**fbp2 (Fructose-1,6-bisphosphatase class 1 2) in Cupriavidus necator**

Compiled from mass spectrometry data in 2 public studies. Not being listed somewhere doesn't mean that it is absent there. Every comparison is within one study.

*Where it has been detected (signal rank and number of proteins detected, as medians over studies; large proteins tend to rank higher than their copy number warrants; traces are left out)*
cultured cells  no. 290 of 3100 (2 studies, 78 to 500)

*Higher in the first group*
dilution rate 0.25 per h vs 0.05 per h, both fructose-limited [Cupriavidus necator H16 cells from substrate-limited chemostats]: 3.7-fold (n=4)
dilution rate 0.25 per h vs 0.05 per h, both formate-limited [Cupriavidus necator H16 cells from substrate-limited chemostats]: 3.2-fold (n=4)

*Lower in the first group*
5% CO2 vs 0.05% CO2 [Cupriavidus necator H16 strain 2071 autotrophic cultures]: 3.8-fold (n=3)